## NTRK2 (Tyrosine-protein kinase receptor), Macaca fascicularis

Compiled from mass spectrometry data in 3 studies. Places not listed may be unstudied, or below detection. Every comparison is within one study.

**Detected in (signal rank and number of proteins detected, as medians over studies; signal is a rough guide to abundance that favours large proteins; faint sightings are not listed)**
cerebrospinal fluid: no. 310 of 640 (1 study)
cerebral cortex: no. 1800 of 5300 (1 study)
spinal cord: no. 3500 of 5200 (1 study)

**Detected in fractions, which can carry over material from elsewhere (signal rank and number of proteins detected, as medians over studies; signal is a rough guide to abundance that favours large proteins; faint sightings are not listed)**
cerebral cortex, synaptosomes: no. 410 of 7900 (1 study)